**NIC96 – Nucleoporin NIC96, Saccharomyces cerevisiae [P34077]**

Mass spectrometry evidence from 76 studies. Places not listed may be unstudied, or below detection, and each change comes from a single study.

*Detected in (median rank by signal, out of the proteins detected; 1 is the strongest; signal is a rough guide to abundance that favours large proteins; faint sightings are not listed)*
cultured cells: #1100 of 3400 (64 studies, middle half 900 to 1400)
meiotic cells: #1200 of 2600 (1 study)

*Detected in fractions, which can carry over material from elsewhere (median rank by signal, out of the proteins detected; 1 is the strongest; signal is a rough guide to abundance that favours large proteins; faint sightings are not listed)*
cultured cells, chromatin: #210 of 4300 (2 studies, 110 to 320)
cultured cells, 6,000 g pellet: #280 of 4000 (1 study)
cultured cells, crude membranes: #290 of 3500 (1 study)
cultured cells, pellet fraction (high molecular weight complexes): #150 of 830 (1 study)
cultured cells, vacuoles: #240 of 1600 (2 studies, 140 to 340)
cultured cells, ER membranes, Elo3 immunoisolation: #300 of 2100 (1 study)
cultured cells, ER membranes, Rtn1 immunoisolation: #350 of 2300 (1 study)
cultured cells, carbonate-washed membranes: #410 of 2900 (1 study)
cultured cells, 3,000 g pellet: #580 of 3900 (1 study)
cultured cells, nucleus: #580 of 3400 (1 study)
cultured cells, ribosomes: #440 of 1900 (1 study)
cultured cells, insoluble fraction: #570 of 3000 (2 studies, 460 to 680)
cultured cells, 1,000 g pellet: #820 of 3900 (1 study)
cultured cells, mitochondria: #790 of 3000 (3 studies, 250 to 930)
cultured cells, 12,000 g pellet: #900 of 3600 (1 study)

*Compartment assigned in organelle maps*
nuclear envelope: yeast cells
nucleus: yeast cells

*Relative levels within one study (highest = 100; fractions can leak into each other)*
fractions of cultured cells: 6,000 g pellet 100, 3,000 g pellet 48, 1,000 g pellet 28, 12,000 g pellet 18, down to 78,000 g pellet 1

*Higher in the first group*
soluble fraction of Saccharomyces cerevisiae cultures; 46 °C for 30 min vs 25 °C: 2.3× (n=3)

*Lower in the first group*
soluble fraction of Saccharomyces cerevisiae cultures; 42 °C for 30 min then recovery at 25 °C vs 25 °C: 8.9× (n=3)
chromatin fraction of alpha-factor G1-arrested Saccharomyces cerevisiae cells; Zeocin vs untreated, in wild-type cells: 1.8× (n=3)
Saccharomyces cerevisiae cells; 42 °C for 60 min vs 25 °C, Hsf1-depleted Msn2/4-deleted cells: 1.7× (n=3)
clarified lysate of Saccharomyces cerevisiae BY4742 cells from log-phase culture; desiccated and rehydrated soluble fraction vs total lysate: 2.3× (n=3)

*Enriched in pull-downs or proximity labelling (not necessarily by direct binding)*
cytosol fraction of Saccharomyces cerevisiae enriched for sterol-binding proteins, captured with photoreactive clickable cholesterol; UV-crosslinked photoreactive cholesterol pull-down vs non-crosslinked control: 6× (n=4)

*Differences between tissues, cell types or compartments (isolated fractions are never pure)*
high-speed sedimentation fractions of cross-linked lysate of Saccharomyces cerevisiae cells expressing Myc-tagged Tpk3; pellet vs supernatant fraction, unstressed: 13× higher (n=3)
Saccharomyces cerevisiae cells expressing Elo3 bait grown in SCD complete medium; Elo3-isolated ER membranes vs whole cell lysate: 1.5× higher (n=3)
Saccharomyces cerevisiae cells expressing Rtn1 bait grown in SCD complete medium; Rtn1-isolated ER membranes vs whole cell lysate: 1.3× higher (n=3)